== Os08g0470200 – Os08g0470200 protein in Oryza sativa ==

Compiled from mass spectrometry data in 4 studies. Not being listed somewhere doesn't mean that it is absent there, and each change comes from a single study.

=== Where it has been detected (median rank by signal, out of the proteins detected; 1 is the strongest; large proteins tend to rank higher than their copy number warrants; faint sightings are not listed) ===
shoot  rank 1000 of 4300 (1 study)
shoot (Oryza sativa with Rhizoctonia solani)  rank 1100 of 4300 (1 study)
leaf  rank 2600 of 7500 (3 studies, 1100 to 3400)

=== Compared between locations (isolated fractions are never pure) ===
seed vs leaf — Oryza sativa — 2.7-fold lower (n=3)